**Aedes aegypti 5577991 (Uncharacterized protein)**

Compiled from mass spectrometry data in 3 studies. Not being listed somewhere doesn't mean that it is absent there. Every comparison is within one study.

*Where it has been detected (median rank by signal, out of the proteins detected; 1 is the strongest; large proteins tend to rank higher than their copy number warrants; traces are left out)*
- Aag-2 cells (Aedes aegypti with Chikungunya virus)	#250 of 1300 (1 study)
- Aag-2 cells	#270 of 1400 (1 study)
- midgut	#860 of 2900 (1 study)
- testis (Aedes aegypti with Wolbachia pipientis)	#1400 of 2400 (1 study)